Plk1, Serine/threonine-protein kinase PLK in Cricetulus griseus

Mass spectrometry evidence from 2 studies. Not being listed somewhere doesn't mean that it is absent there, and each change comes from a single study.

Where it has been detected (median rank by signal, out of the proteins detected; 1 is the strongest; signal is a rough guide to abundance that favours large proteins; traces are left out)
- CHO-K1GS cells  no. 1300 of 4700 (1 study)
- CHO-K1 cells  no. 2000 of 5000 (2 studies)

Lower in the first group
- stationary phase (168 h) vs exponential growth phase (96 h), in non-antibody-producing CHO-K1GS cells grown in shake-flask culture: 4.2-fold (n=4)